== I79_007995, Secretory carrier-associated membrane protein in Cricetulus griseus ==

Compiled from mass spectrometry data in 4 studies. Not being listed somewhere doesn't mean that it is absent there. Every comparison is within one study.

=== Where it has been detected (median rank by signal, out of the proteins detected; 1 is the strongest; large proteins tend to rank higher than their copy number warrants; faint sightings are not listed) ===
CHO-K1 cells; rank 1200 of 4400 (3 studies, 1100 to 2300)
CHO-K1GS cells; rank 1500 of 4700 (1 study)

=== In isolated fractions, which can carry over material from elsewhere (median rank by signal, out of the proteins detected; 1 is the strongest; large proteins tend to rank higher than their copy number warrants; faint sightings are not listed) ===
CHO cells, subcellular fractions pooled; rank 1400 of 4600 (1 study)